SRSF7 Serine and arginine rich splicing factor 7 in Felis catus [A0ABI7YRK8]

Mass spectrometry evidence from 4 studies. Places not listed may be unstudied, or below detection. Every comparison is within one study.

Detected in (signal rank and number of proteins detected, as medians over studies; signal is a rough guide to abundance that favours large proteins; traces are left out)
• connective tissue | #250 of 1800 (1 study)
• oocytes | #620 of 3200 (1 study)
• brain | #790 of 1300 (1 study)
• skeletal muscle | #1100 of 2100 (1 study)
• renal medulla | #1400 of 2400 (1 study)